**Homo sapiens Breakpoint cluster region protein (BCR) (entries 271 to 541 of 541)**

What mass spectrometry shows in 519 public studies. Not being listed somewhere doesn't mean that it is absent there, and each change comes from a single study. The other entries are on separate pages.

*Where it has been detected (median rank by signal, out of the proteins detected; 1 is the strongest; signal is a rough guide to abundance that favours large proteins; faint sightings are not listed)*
- pancreatic cancer cells — rank 3900 of 7000 (2 studies, 3500 to 4400)
- colon cancer cells — rank 3700 of 6100 (1 study)
- NIH:OVCAR-3 cells — rank 3300 of 4900 (1 study)
- OCI-AML2 cells — rank 3700 of 6100 (1 study)
- A549 cells — rank 4100 of 7500 (13 studies, middle half 3800 to 4400)
- CD4+CCR6+ T cells — rank 3400 of 5000 (1 study)
- PL-21 cells — rank 3600 of 5700 (1 study)
- KM12 cells — rank 3900 of 6700 (1 study)
- breast tumor — rank 3900 of 6700 (1 study)
- MD55A3 cells — rank 4200 of 7700 (1 study)
- HT-1080 cells — rank 4500 of 8500 (2 studies, 4300 to 4700)
- synovial membrane — rank 4100 of 7000 (1 study)
- exocrine pancreas — rank 4000 of 6700 (1 study)
- LS1034 cells — rank 4300 of 7900 (1 study)
- HFFF-TERT fibroblasts (Homo sapiens with human cytomegalovirus) — rank 3700 of 5800 (1 study)
- MEL202 R625G-DEG cells — rank 4400 of 7900 (1 study)
- U-937 cells — rank 4000 of 6400 (3 studies, 3000 to 4300)
- QBI-293 cells — rank 4100 of 7000 (1 study)
- NCI-H2030 cells — rank 4400 of 7900 (1 study)
- pancreatic tumor — rank 4500 of 8200 (2 studies, 4000 to 5100)
- colon organoids — rank 4300 of 7500 (1 study)
- anterior lens capsule — rank 3700 of 5500 (1 study)
- NB4 cells — rank 3900 of 6000 (1 study)
- KM12C cells — rank 4100 of 6800 (1 study)
- HEK293 Flp-In cells — rank 4600 of 8400 (1 study)
- intestinal epithelial cell monolayers — rank 3700 of 5500 (1 study)
- Flp-In 293 cells — rank 4400 of 7700 (1 study)
- SW620 cells — rank 4200 of 6800 (3 studies, 3900 to 4500)
- SK-N-BE(2) cells (Homo sapiens with Human alphaherpesvirus 3) — rank 3800 of 5600 (1 study)
- DKFZ-BT66 cells — rank 3800 of 5700 (1 study)
- cholangiocytes — rank 4400 of 7500 (1 study)
- THP-1 cells — rank 4000 of 6200 (4 studies, 2300 to 4500)
- giant cell tumor of bone cells — rank 4300 of 7000 (1 study)
- peripheral blood leukemia cells — rank 3900 of 5800 (1 study)
- MV4-11 cells — rank 4300 of 7000 (4 studies, 3800 to 4600)
- pericytes (Homo sapiens with Severe acute respiratory syndrome coronavirus 2) — rank 4200 of 6500 (1 study)
- Ramos cells — rank 4300 of 6800 (1 study)
- osteosarcoma cells — rank 4400 of 7100 (1 study)
- RKO cells — rank 4400 of 7300 (3 studies, 3000 to 4700)
- iPSC-derived endothelial cells — rank 4300 of 6700 (1 study)
- EGI-1 cells — rank 4000 of 5800 (1 study)
- liver spheroids — rank 4000 of 5900 (1 study)
- H441 cells — rank 4600 of 7700 (2 studies, 4300 to 4900)
- iPSC-derived macrophages — rank 5000 of 9100 (1 study)
- bone marrow mesenchymal stem cells — rank 4400 of 7100 (1 study)
- iPSC-derived cardiomyocytes — rank 4200 of 6500 (3 studies, 3700 to 4300)
- U-87 MG cells — rank 4500 of 7400 (1 study)
- ML-2 cells — rank 4000 of 5800 (1 study)
- IMR-90 cells — rank 4500 of 7500 (1 study)
- MM6 cells — rank 4100 of 5900 (1 study)
- GAMG cells — rank 4400 of 7000 (2 studies, 4300 to 4500)
- transplanted colon organoids — rank 4300 of 6700 (1 study)
- HCT116 cells — rank 4300 of 6700 (9 studies, middle half 3900 to 4500)
- intestinal organoid monolayers (Homo sapiens with microbial community) — rank 4200 of 6300 (1 study)
- SK-N-BE(2) cells — rank 4300 of 6600 (2 studies, 3800 to 4700)
- pericytes (Homo sapiens with Human immunodeficiency virus 1 with Severe acute respiratory syndrome coronavirus 2) — rank 4300 of 6500 (1 study)
- TIG-3 cells — rank 4300 of 6700 (1 study)
- SW480 cells — rank 4800 of 8000 (2 studies)
- pericytes — rank 4300 of 6500 (1 study)
- NCI-H1975 cells — rank 4800 of 7900 (1 study)
- Mono-Mac-6 cells — rank 4100 of 6000 (1 study)
- osteoblasts — rank 4500 of 7100 (1 study)
- OCI-AML3 cells — rank 4200 of 6000 (1 study)
- BE(2)-C cells — rank 4700 of 7400 (1 study)
- CD8+ CAR-T cells — rank 4300 of 6400 (1 study)
- LX-2 cells — rank 4600 of 7300 (2 studies, 4600 to 4700)
- HMy2.C1R cells — rank 4800 of 7700 (1 study)
- LPS141 cells — rank 5000 of 8200 (1 study)
- Hep3B2.1-7 cells — rank 4500 of 6600 (1 study)
- MCF7 and T47D cells — rank 4800 of 7400 (1 study)
- LNCaP cells — rank 4600 of 6700 (3 studies, 3900 to 5900)
- colorectal cancer organoids — rank 4500 of 6400 (1 study)
- colorectal tumor — rank 5600 of 10000 (1 study)
- K029A cells — rank 4600 of 6600 (1 study)
- ovarian tumor — rank 5100 of 8100 (2 studies, 4400 to 5800)
- PC-3 cells — rank 4900 of 7600 (3 studies, 4500 to 5500)
- KM12SM cells — rank 4600 of 6700 (1 study)
- gastric cancer cell lines — rank 4900 of 7500 (1 study)
- colon goblet cells — rank 4700 of 6800 (1 study)
- lymphoma cell lines — rank 5500 of 9100 (1 study)
- SK-MEL-147 cells — rank 5200 of 8000 (1 study)
- mammary xenograft tumor (Homo sapiens with Mus musculus) — rank 5300 of 8100 (1 study)
- BLM cells — rank 5300 of 7700 (1 study)
- NCI-H660 cells — rank 6000 of 9500 (1 study)

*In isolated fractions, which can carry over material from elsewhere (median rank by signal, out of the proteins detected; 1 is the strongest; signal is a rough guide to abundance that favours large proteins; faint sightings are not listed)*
- Huh7 cells, cytoplasm — rank 360 of 5700 (1 study)
- iPSC-derived cardiac fibroblast matrix, decellularized extracellular matrix — rank 430 of 5700 (1 study)
- Expi293F cells, extracellular vesicles — rank 320 of 2900 (1 study)
- fetal cortex cerebroids, insoluble extracellular matrix fraction — rank 360 of 2500 (1 study)
- Jurkat cells, extracellular vesicles — rank 600 of 4100 (2 studies, 570 to 630)
- urine, extracellular vesicles — rank 380 of 1500 (1 study)
- HEK293 cells, polysome fractions 11-20 — rank 490 of 2300 (1 study)
- plasma cells, cell surface — rank 620 of 3500 (1 study)
- angular gyrus, sarkosyl-insoluble fraction — rank 1000 of 7500 (1 study)
- frontal cortex, sarkosyl-insoluble fraction — rank 600 of 2100 (1 study)
- iPSC-derived motor neurons, synaptosomes — rank 990 of 3300 (1 study)
- cerebral cortex, synaptoneurosomes — rank 1500 of 5400 (1 study)
- fibroblasts, cytosol — rank 1800 of 6100 (1 study)

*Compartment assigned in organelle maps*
- cytosol (UniProt gives postsynaptic density and cell projection) — NCI-H1975 cells, NCI-H2009 cells, HEK293 cells, SGBS adipocytes, A549 cells
- cytosol, including cytoskeleton (UniProt gives postsynaptic density and cell projection) — HCC827 cells, MCF7 cells, NCI-H322 cells

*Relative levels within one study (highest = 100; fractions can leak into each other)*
- HCC1954 cells 100, HCC70 cells 79, HCC1937 cells 75, HCC1569 cells 72, down to SK-BR-3 cells 49
- induced pluripotent stem cells 100, HT-29 cells 62, RKO cells 54
- BEL-1 cells cell surface 100, KOPN-8 cells cell surface 66, BV-173 cells cell surface 63, TOM-1 cells cell surface 55, down to RS4;11 cells cell surface 17
- KG-1a cells 100, RS4;11 cells 63, ME-1 cells 56, SET-2 cells 45, down to SIG-M5 cells 6
- A375 cells 100, SK-MEL-1 cells 86, SK-MEL-3 cells 60, SH-4 cells 50, down to RPMI-7951 cells 44
- 380 cells 100, MHH-CALL-4 cells 85, Kasumi-10 cells 81, COG-LL-402h cells 80, down to COG-LL-356h cells 28
- RPE1 cells 100, HEK293T cells 61, HCT116 cells 44, U2OS cells 15
- Hep3B cells 100, HuH-6 cells 91, Huh7 cells 89, HepG2 cells 62, down to PLC/PRF/5 cells 36
- K562 cells 100, A431 cells 90, Jurkat cells 69, MCF7 cells 39, down to SK-MEL-2 cells 9
- HPAC cells 100, MIA PaCa-2 cells 66, SW1990 cells 40, AsPC-1 cells 37, down to PANC-1 cells 18
- K562 cells 100, Jurkat cells 61, MCF7 cells 36, LNCaP cells 21, down to U2OS cells 5
- Hep3B cells 100, Huh-6 cells 91, Huh7 cells 89, HepG2 cells 62, down to PH5CH-LTm cells 33
- fractions of neural stem cells: cytosol 100, whole 90, nucleus 46
- K562 cells 100, MOLM-16 cells 46, NOMO-1 cells 9
- fractions of HEK293T cells: whole 100, microsomes 73, REEP5-positive ER membrane vesicles 45
- fractions of HEK293T cells: SEC61b-positive ER membrane vesicles 100, whole 51, microsomes 42

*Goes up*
- human Calu-3 cells | SARS-CoV-2 infection (24 h) vs mock | 1.6x (n=3)
- cortical neurons differentiated from human induced pluripotent stem cells vs neural progenitor cells differentiated from human induced pluripotent stem cells | neurons vs neural progenitor cells | 2.2x (n=6)
- 10-week cortical organoids differentiated from human induced pluripotent stem cells vs human induced pluripotent stem cells (UCLiOO017-A-1 line) | cortical organoids (IDMA medium) vs undifferentiated iPSCs | 1.5x (n=3)
- human neural stem cells differentiated in culture for 14 days vs human neural stem cells in culture | 14 days of differentiation (PBS) vs undifferentiated | 1.5x (n=3)
- hepatic progenitor cells (day 9 of differentiation) derived from human embryonic stem cells | HNF4A DNA-binding domain deletion vs wild type, at day 9 | 3.2x (n=4)
- human hiPSC-derived Ngn2-induced neurons vs human hiPSCs | Ngn2-induced neurons (18 days) vs hiPSCs | 2x (n=2)
- H9 human embryonic stem cells differentiating into induced neurons by NGN2 induction | day 1 vs day 0 of neuronal differentiation | 1.9x (n=2)
- H9 human embryonic stem cells differentiating into induced neurons by NGN2 induction | day 2 vs day 0 of neuronal differentiation | 2.5x (n=2)
- H9 human embryonic stem cells differentiating into induced neurons by NGN2 induction | day 4 vs day 0 of neuronal differentiation | 1.9x (n=2)
- H9 human embryonic stem cells differentiating into induced neurons by NGN2 induction | day 6 vs day 0 of neuronal differentiation | 1.7x (n=2); this study has 3 more such comparisons
- human iPSC-derived cells carrying doxycycline-inducible NGN2, cultured feeder-free | day 7 of neuronal induction vs undifferentiated iPSCs | 1.6x (n=3)
- human iPSC-derived cells carrying doxycycline-inducible NGN2, cultured feeder-free | day 14 of neuronal induction vs undifferentiated iPSCs | 1.7x (n=3)
- human KOLF2.1J iPSCs differentiated into neurons in culture | day 3 of neuronal differentiation vs undifferentiated iPSCs | 2.4x (n=5)
- human KOLF2.1J iPSCs differentiated into neurons in culture | day 7 of neuronal differentiation vs undifferentiated iPSCs | 2.9x (n=5)
- human KOLF2.1J iPSCs differentiated into neurons in culture | day 10 of neuronal differentiation vs undifferentiated iPSCs | 2.5x (n=5)
- human KOLF2.1J iPSCs differentiated into neurons in culture | day 14 of neuronal differentiation vs undifferentiated iPSCs | 2.4x (n=5); this study has 2 more such comparisons
- human NGN3-inducible iPSC-derived neurons (NGN3m line) differentiated in culture | day 1 vs day 0 of doxycycline-induced NGN3 differentiation | 1.5x (n=3)
- human NGN3-inducible iPSC-derived neurons (NGN3m line) differentiated in culture | day 3 vs day 0 of doxycycline-induced NGN3 differentiation | 1.7x (n=3)
- human NGN3-inducible iPSC-derived neurons (NGN3m line) differentiated in culture | day 5 vs day 0 of doxycycline-induced NGN3 differentiation | 1.7x (n=3)
- human Ff-I01 iPSCs differentiated into hepatocyte-like cells in 2D culture | day 9 of differentiation vs day 0 iPSCs | 1.9x (n=3)
- human Ff-I01 iPSCs differentiated into hepatocyte-like cells in 2D culture | day 11 of differentiation vs day 0 iPSCs | 1.4x (n=3)
- immortalized human KM155C25 skeletal muscle satellite cells | differentiation day 4 (96 h) vs proliferating myoblasts (day -1) | 1.4x (n=3)
- human LUHMES cells differentiated towards neurons in culture | day 15 of differentiation vs day 0, wild type | quantified only in WT day 15 (n=3)
- human MDA-MB-231 breast cancer cells | palbociclib (7 days) vs DMSO, in serum-containing medium | 1.3x (n=2)
- human PC3 prostate cancer cells vs human RWPE-1 benign prostate epithelial cells | PC3 prostate cancer cells vs benign RWPE-1 cells, both in MEM | 1.8x (n=3)
- human ReNcell neural stem cells differentiated into neurons | day 3 vs day 0 of neuronal induction, 2D culture | 1.6x (n=2)
- human ReNcell neural stem cells differentiated into neurons | day 8 vs day 0 of neuronal induction, 2D culture | 1.9x (n=2)
- human ReNcell neural stem cells differentiated into neurons | day 18 vs day 0 of neuronal induction, 2D culture | 1.8x (n=2)
- human ReNcell neural stem cells differentiated into neurons | day 18 vs day 0 of neuronal induction, 3D culture | 1.3x (n=2)
- human SH-SY5Y neuroblastoma cells | differentiated vs undifferentiated, wild type | 1.9x (n=3)
- tissue-engineered human veins | reconditioning with whole blood vs decellularized | 1.4x (n=15)

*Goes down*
- primary B cells isolated from human peripheral blood and cultured | EBV infection (2 days) vs uninfected | 1.7x (n=3)
- primary B cells isolated from human peripheral blood and cultured | EBV infection (4 days) vs uninfected | 1.7x (n=3)
- primary B cells isolated from human peripheral blood and cultured | EBV infection (7 days) vs uninfected | 1.7x (n=3)
- primary B cells isolated from human peripheral blood and cultured | EBV infection (14 days) vs uninfected | 1.7x (n=3)
- chromatin fraction of human BLaER1 cells | 24 h after induction vs uninduced, both DMSO vehicle | 2x (n=3)
- FACS-sorted erythroid cells from in vitro differentiation of human CD34+ hematopoietic stem and progenitor cells | polychromatophilic stage vs late basophilic stage | 5.9x (n=4)
- laser-microdissected epithelial cells from human fallopian tube lesions and high-grade serous carcinoma | invasive carcinoma vs FOXJ1-negative epithelium | 1.5x (n=6)
- human HEK293 cells | COX6B1 knockout vs wild type | 1.5x (n=3)
- extracellular vesicles from human HEK-293T cells | TSPAN3 overexpression vs CD63 overexpression | 1.6x (n=3)
- AIFM1 complex size-exclusion fractions (100-200 kDa) of lysates from human HEK293T cells | AIFM1 knockout vs wild type | quantified only in Wild type (n=4)
- human HEK293T cells | MG132 vs DMSO in complete medium | 1.6x (n=4)
- human HEK293T cells | MG132 vs DMSO in cysteine-free medium | 1.5x (n=4)
- CD34-positive hematopoietic stem cells from mobilized peripheral blood of healthy donors, expanded in vitro | 14 days on 2D polystyrene vs day 0 | 2x (n=4)
- CD34-positive hematopoietic stem cells from mobilized peripheral blood of healthy donors, expanded in vitro | 14 days on 3D PDMS scaffolds vs day 0 | 1.7x (n=4)
- day-12 induced neurons derived from human H9 embryonic stem cells | ATG12 knockout vs wild type | 1.3x (n=3)
- human induced pluripotent stem cells 201B7 vs human dermal fibroblasts HDF1388 in culture | iPSC 201B7 vs parental dermal fibroblasts | 6.7x (n=3)
- small extracellular vesicles from the supernatant of human iPSC-derived astrocytes | JC polyomavirus infection (day 21) vs mock infection | 1.6x (n=4)
- small extracellular vesicles from the supernatant of human iPSC-derived astrocytes | JC polyomavirus infection (day 28) vs mock infection | 1.7x (n=4)
- human iPSC-derived cardiomyocytes | day 60 vs day 5 of maturation, wild type | 3.3x (n=3)
- human iPSC-derived cardiomyocytes | day 60 vs day 5 of maturation, cTnC D65A mutant | 4.6x (n=3)
- human Ff-I01 iPSCs differentiated into hepatocyte-like cells in 2D culture | day 17 of differentiation vs day 0 iPSCs | 2.4x (n=2)
- human Ff-I01 iPSCs differentiated into hepatocyte-like cells in 2D culture | day 21 of differentiation vs day 0 iPSCs | 1.8x (n=3)
- human jejunal enteroids derived from adult stem cells | apical-out suspension culture vs Matrigel culture, both in differentiation medium for 6 days | 2x (n=4)
- lysosomes isolated by Lyso-IP from human K562 CRISPRi cells (total lysosomal extract) | ATP6V1E1 knockdown vs non-targeting control | 2.5x (n=3)
- human MCF7 breast cancer cells | STARD7 shRNA knockdown vs control shRNA | 1.5x (n=3)
- human MHH-ES-1 Ewing sarcoma cells with doxycycline-inducible EWSR1-FLI1 shRNA | doxycycline-induced EWSR1-FLI1 knockdown vs untreated | 1.9x (n=3)
- human PaTu-8902 pancreatic cancer cells | 500 nM brequinar (7 days) vs DMSO | 2x (n=3)
- human PaTu-8902 pancreatic cancer cells | 5 uM brequinar (7 days) vs DMSO | 2.3x (n=3)
- primary human umbilical vein endothelial cells (HUVEC) | 1 mM glyoxal (48 h) vs untreated | 2.7x (n=4)

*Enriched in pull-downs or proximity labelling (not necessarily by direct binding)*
- streptavidin pull-downs of biotinylated proteins from human HEK293 Flp-In T-REx cells expressing FLAG-TurboID constructs | RNPS1 C-terminal deletion-TurboID vs NLS-TurboID control | quantified only in RNPS1 DelC (n=4)
- streptavidin pull-downs of biotinylated proteins from human Flp-In T-REx HEK293 cells | TurboID-SCAPER pull-down vs untagged cells, both with combretastatin A4 | 4.9x (n=2)
- GFP-Trap pull-downs from human HEK293 cells overexpressing EGFP-tagged constructs | EGFP-MAST1 truncation mast27 pull-down vs EGFP alone | 17x (n=3)
- GFP-Trap pull-downs from human HEK293 cells overexpressing EGFP-tagged constructs | EGFP-MAST1 truncation mast116 pull-down vs EGFP alone | 27x (n=3)
- GFP-Trap pull-downs from human HEK293 cells overexpressing EGFP-tagged constructs | EGFP-MAST1 truncation mast168 pull-down vs EGFP alone | 28x (n=3)
- pull-downs from the cytoplasmic fraction of DSP-crosslinked human HEK293-F cells | anti-CCT3 IP vs mock IgG IP, cytoplasmic fraction | quantified only in cytoplasm CCT3 (n=4)
- streptavidin pull-downs of biotinylated proteins from human HEK293 Flp-In cells expressing TurboID-RNF10 vs streptavidin pull-downs of biotinylated proteins from human HEK293 Flp-In cells expressing TurboID-eGFP | TurboID-RNF10 (24 h) pull-down vs TurboID-eGFP (6 h induction) pull-down | 2.3x (n=3)
- Strep affinity pull-downs from human HEK293T cells | TwinStrep-AMPK alpha1 pull-down vs vector control pull-down | 6.2x (n=3)
- anti-GFP pull-downs from human HEK293T cells transiently expressing GFP-fusion proteins | GFP-TRIB3 pull-down vs GFP alone | 16x (n=3)
- anti-GFP pull-downs from human HEK293T cells transiently expressing GFP-fusion proteins | GFP-TRIB3 N-terminal deletion pull-down vs GFP alone | 9.6x (n=3)
- anti-GFP pull-downs from human HEK293T cells transiently expressing GFP-fusion proteins | GFP-TRIB3 C-terminal deletion pull-down vs GFP alone | 20x (n=3)
- human 293T cells expressing APEX2 alone or APEX2-tagged ER exit site components | APEX2-SEC13 vs APEX2 alone, in TECPR2 mutant cells | quantified only in MUT SEC13 (n=4)
- human 293T cells expressing APEX2 alone or APEX2-tagged ER exit site components | APEX2-SEC31A vs APEX2 alone, in TECPR2 mutant cells | quantified only in MUT SEC31A (n=4)
- streptavidin pull-downs from human HEK293T cells | miniTurbo-CSNK1G1 (30 min biotin) vs miniTurbo-V5 alone (60 min biotin) | quantified only in CK1γ1 bait (n=3)
- streptavidin pull-downs from human HEK293T cells | miniTurbo-CSNK1G3 (30 min biotin) vs miniTurbo-V5 alone (60 min biotin) | quantified only in CK1γ3 bait (n=3)
- streptavidin pull-downs of biotinylated proteins from human HEK-293T cells transduced with lentiviral constructs | TurboID::SQSTM1 pull-down vs TurboID alone | 3.8x (n=4)
- BioID1 streptavidin pull-downs from human HEK293T cells | BioID1-LRRK2 pull-down vs BioID1 tag alone | 3.8x (n=8)
- BioID2 streptavidin pull-downs from human HEK293T cells | BioID2-LRRK2 pull-down vs BioID2 tag alone | 8.5x (n=9)
- streptavidin pull-downs of biotinylated proteins from human HEK293 T-REx cells expressing miniTurboID-V5 | PRICKLE2 miniTurboID vs miniTurboID alone | 7x (n=5)
- anti-GFP pull-downs from human MDA-MB-231 breast cancer cells stably expressing GFP or GFP-PRICKLE1 | GFP-PRICKLE1 pull-down vs GFP alone | quantified only in GFP-PRICKLE1 (n=2)
- streptavidin pull-downs of biotinylated proteins from human MRC-5/hTERT lung fibroblasts expressing TurboID fusions | TYK2-TurboID vs TurboID-GFP-NES, no IFN-α2 | 3.8x (n=3)
- RIME pull-downs from human OCI-Ly7 lymphoma cells | anti-PCGF6 pull-down vs rabbit IgG, DMSO-treated cells | quantified only in PCGF6 DMSO (n=4)
- anti-V5 pull-downs from human OVCAR5 ovarian cancer cells | V5-CT45 pull-down vs V5 alone | quantified only in OVCAR5 V5-CT45 (n=3)
- streptavidin pull-downs from human SH-SY5Y cells stably expressing myc-APEX2-CCNF | APEX2-CCNF biotinylation with biotin-phenol vs without biotin-phenol | quantified only in with biotin-phenol (n=3)

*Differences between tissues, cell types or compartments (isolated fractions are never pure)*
- Homo sapiens CD4+ T cells | nucleus vs cytosol, resting cells | 3.2x lower (n=3)
- Homo sapiens CD4+ T cells | membrane/organelle fraction vs cytosol, resting cells | 2.6x lower (n=3)
- Homo sapiens | fibroblasts vs iPSCs | 1.5x lower (n=3)
- Homo sapiens | immortalized HCMEC/D3 cells vs primary HBMVEC | 1.5x lower (n=3)
- Homo sapiens HEK293F cells | nuclear fraction vs cytoplasmic fraction | 1.7x lower (n=4)
- human HEK293T cells expressing cleavable epitope-tagged REEP5 | microsomes vs cell lysate | 1.4x lower (n=3)
- Homo sapiens | HT-29 cells vs iPSCs | 1.6x lower (n=3)
- Homo sapiens | HUVECs vs iPSCs | 1.8x higher (n=3)
- Homo sapiens | hiPS cells vs HEK293 cells, both carrying inducible KRAB-dCas9 | 4x higher (n=3)
- Homo sapiens iPSC-derived cortical neurons | neurites vs somata, wild-type ZNF804A | 2x higher (n=5)
- extracellular vesicles from conditioned medium of human Jurkat cells | 30,000 g pellet vs 10,000 g pellet | 1.9x higher (n=3)
- extracellular vesicles from conditioned medium of human Jurkat cells | 100,000 g pellet vs 10,000 g pellet | 4.3x higher (n=3)
- human neural stem cells | nucleus vs whole cell input | 1.9x lower (n=4)
- human neural stem cells | nucleus vs cytosol | 2.2x lower (n=4)
- Homo sapiens | RKO cells vs iPSCs | 1.8x lower (n=3)

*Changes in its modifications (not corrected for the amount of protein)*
- S122 phosphorylation (P11274): human foreskin fibroblast HFF-1 cells | monkeypox virus infection (12 h) vs mock | quantified only in mock 12 h (n=5)
- S122 phosphorylation (P11274): human MIA PaCa-2 pancreatic cancer cells | MRTX1257 (24 h) vs DMSO | 1.4x lower (n=4)
- S122 phosphorylation (P11274): human pancreatic ductal adenocarcinoma cells | copanlisib plus subasumstat (24 h) vs vehicle control (24 h) | 1.6x lower (n=3)
- S122 phosphorylation (P11274): human retinal pigment epithelial cells | okadaic acid vs untreated | 1.6x lower (n=3)
- S122 phosphorylation (P11274): human RPE1 epithelial cells | DYRK1B-SFB overexpression (doxycycline, 36 h) vs DYRK1B control line | 1.4x lower (n=2)
- S122 phosphorylation (P11274): human RPE-1 retinal pigment epithelial cells | DYRK1A(WT)-SFB overexpression vs parental | 1.4x lower (n=4)
- S122 phosphorylation (P11274): differentiated human SGBS adipocytes at day 12 vs human SGBS preadipocytes | differentiated adipocytes (solvent) vs preadipocytes | 1.9x higher (n=4)
- S122 phosphorylation (P11274): human pluripotent stem cells differentiating into cerebral organoids | 4 days vs 0 min of differentiation | 2.3x lower (n=4)
- S122 phosphorylation (P11274): human pluripotent stem cells differentiating into cerebral organoids | 8 days vs 0 min of differentiation | 2.6x lower (n=4)
- S122 phosphorylation (P11274): human SW837 colorectal cancer cells | MRTX1257 (24 h) vs DMSO | 1.5x lower (n=4)
- S1264 phosphorylation (P11274): human 5637 bladder cancer cells | hypoxia and glucose deprivation vs normoxia and glucose-replete | 3.3x higher (n=3)
- S1264 phosphorylation (P11274): human cardiac myocytes (HCM) in culture | 10% serum (10 min) vs untreated | 2.2x higher (n=4)
- S1264 phosphorylation (P11274): human DLD-1 cells | 10% serum (10 min) vs untreated | 1.7x higher (n=4)
- S1264 phosphorylation (P11274): human HCT116 cells | Salmonella infection (30 min) vs uninfected | 3x higher (n=3)
- S1264 phosphorylation (P11274): human HCT116 cells | Salmonella infection (2 h) vs uninfected | 1.7x higher (n=3)
- S1264 phosphorylation (P11274): human HCT116 cells | Salmonella infection for 2 h vs 30 min | 1.8x lower (n=3)
- S1264 phosphorylation (P11274): human HepG2 cells | 10% serum (10 min) vs untreated | 2.1x higher (n=4)
- S1264 phosphorylation (P11274): human MIA PaCa-2 cells | 10% serum (10 min) vs untreated | 1.6x higher (n=4)
- S1264 phosphorylation (P11274): human ML-1 cells | 10% serum (10 min) vs untreated | 1.9x higher (n=4)
- S1264 phosphorylation (P11274): human RPE-1 retinal pigment epithelial cells | DYRK1A(WT)-SFB overexpression vs parental | 1.7x higher (n=4)
- S1264 phosphorylation (P11274): human RPE-1 retinal pigment epithelial cells | kinase-dead DYRK1A(K188R)-SFB vs wild-type DYRK1A-SFB overexpression | 1.7x lower (n=4)
- S215 phosphorylation (P11274): human DLD-1 cells | 10% serum (10 min) vs untreated | 12x higher (n=4)
- S215 phosphorylation (P11274): human ML-1 cells | 10% serum (10 min) vs untreated | 2.3x higher (n=4)
- S215 phosphorylation (P11274): differentiated human SGBS adipocytes at day 12 | 2 µM rosiglitazone vs solvent control | 6.7x higher (n=4)
- S215 phosphorylation (P11274): differentiated human SGBS adipocytes at day 12 vs human SGBS preadipocytes | differentiated adipocytes (solvent) vs preadipocytes | quantified only in solvent (n=4)
- S215 phosphorylation (P11274): human SU-DHL-4 cells | additional 10% serum (10 min) vs untreated | 2.1x lower (n=4)
- S354 phosphorylation (P11274): human Jurkat T cells | activation for 6 h vs unstimulated | 1.9x lower (n=3)
- S356 phosphorylation (P11274): human RPE-1 retinal pigment epithelial cells | DYRK1A(WT)-SFB overexpression vs parental | 1.8x lower (n=4)
- S356 phosphorylation (P11274): human RPE-1 retinal pigment epithelial cells | kinase-dead DYRK1A(K188R)-SFB vs wild-type DYRK1A-SFB overexpression | 1.8x higher (n=4)
- S369 phosphorylation (P11274): human ML-1 cells | 10% serum (10 min) vs untreated | 40x lower (n=4)
- S377 phosphorylation (P11274): human HaCaT cells | 10% serum (10 min) vs untreated | 2x lower (n=4)
- S377 phosphorylation (P11274): human ML-1 cells | 10% serum (10 min) vs untreated | 7.2x lower (n=4)
- S459 phosphorylation (P11274): differentiated human SGBS adipocytes at day 12 | 2 µM rosiglitazone vs solvent control | 2.1x higher (n=4)
- S461 phosphorylation (P11274): human ML-1 cells | 10% serum (10 min) vs untreated | 10x higher (n=4)
- S461 phosphorylation (P11274): differentiated human SGBS adipocytes at day 12 | 2 µM rosiglitazone vs solvent control | 2x higher (n=4)
- S461 phosphorylation (P11274): differentiated human SGBS adipocytes at day 12 vs human SGBS preadipocytes | differentiated adipocytes (solvent) vs preadipocytes | quantified only in solvent (n=4)
- S462 phosphorylation (P11274): differentiated human SGBS adipocytes at day 12 | 2 µM rosiglitazone vs solvent control | 2x higher (n=4)
- S462 phosphorylation (P11274): differentiated human SGBS adipocytes at day 12 vs human SGBS preadipocytes | differentiated adipocytes (solvent) vs preadipocytes | quantified only in solvent (n=4)
- S463 phosphorylation (P11274): human 5637 bladder cancer cells | hypoxia and glucose deprivation vs normoxia and glucose-replete | quantified only in 5637 normoxia (n=3)
- S473 phosphorylation (P11274): human primary CD8+ T cells | prostaglandin E2 vs untreated | 2.4x higher (n=5)
- S473 phosphorylation (P11274): human ML-1 cells | 10% serum (10 min) vs untreated | 2.3x lower (n=4)
- S473 phosphorylation (P11274): human pluripotent stem cells differentiating into cerebral organoids | 8 days vs 0 min of differentiation | 1.3x lower (n=4)
- S698 phosphorylation (P11274): human BL-2 Burkitt lymphoma cells | 30 min anti-IgM stimulation vs unstimulated, both with DMSO solvent | 1.9x higher (n=2)
- S698 phosphorylation (P11274): human PANC-1 pancreatic carcinoma cells | vvDD-IL2 vaccinia virus infection vs mock | 1.6x lower (n=4)
- S698 phosphorylation (P11274): human RPE1 epithelial cells | DYRK1B-SFB overexpression (doxycycline, 36 h) vs DYRK1B control line | 1.4x higher (n=2)
- S823 phosphorylation (P11274): human HepG2 cells | 10% serum (10 min) vs untreated | 3.3x higher (n=4)
- T1049 phosphorylation (P11274): human MIA PaCa-2 cells | 10% serum (10 min) vs untreated | 8.7x lower (n=4)
- T385 phosphorylation (P11274): human cardiac myocytes (HCM) in culture | 10% serum (10 min) vs untreated | 6.4x lower (n=4)
- Y177 phosphorylation (P11274): human cardiac myocytes (HCM) in culture | 10% serum (10 min) vs untreated | 2.7x higher (n=4)
- Y177 phosphorylation (P11274): human pluripotent stem cells differentiating into cerebral organoids | 4 days vs 0 min of differentiation | 1.4x higher (n=4)
- Y177 phosphorylation (P11274): human pluripotent stem cells differentiating into cerebral organoids | 8 days vs 0 min of differentiation | 1.7x higher (n=4)
- Y177 phosphorylation (P11274): human SW620 colorectal carcinoma cells | regorafenib, selumetinib, vemurafenib and GDC-0994 combination vs vehicle | 2.9x lower (n=2)
- Y554 phosphorylation (P11274): human K562 chronic myeloid leukemia cells and their imatinib-resistant derivative ImR | imatinib vs untreated in K562 | 4.2x lower (n=4)
- Y561 phosphorylation (P11274): human K562 chronic myeloid leukemia cells and their imatinib-resistant derivative ImR | imatinib vs untreated in K562 | 12x lower (n=4)
- Y598 phosphorylation (P11274): human K562 chronic myeloid leukemia cells and their imatinib-resistant derivative ImR | imatinib vs untreated in K562 | 5.9x lower (n=4)
- Y644 phosphorylation (P11274): human K562 chronic myeloid leukemia cells and their imatinib-resistant derivative ImR | imatinib vs untreated in K562 | 3.7x lower (n=4)
- Y852 phosphorylation (P11274): human K562 chronic myeloid leukemia cells and their imatinib-resistant derivative ImR | imatinib vs untreated in K562 | 2.7x lower (n=4)